**LPA 16:1**

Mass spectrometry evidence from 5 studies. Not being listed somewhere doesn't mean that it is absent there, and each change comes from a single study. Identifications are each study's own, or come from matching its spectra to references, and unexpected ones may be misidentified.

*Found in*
- blood plasma (Homo sapiens); 1 study
- cerebral cortex (Mus musculus); 1 study
- liver (Mus musculus); 1 study
- skeletal muscle (Mus musculus); 1 study
- Neuro2A cells (Mus musculus); 1 study
- colon (Mus musculus); 1 study
- blood plasma (Mus musculus); 1 study

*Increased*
- cerebral cortex of male C57BL/6J mice; aged (112 weeks) vs young (8 weeks): 2.4x (n=5)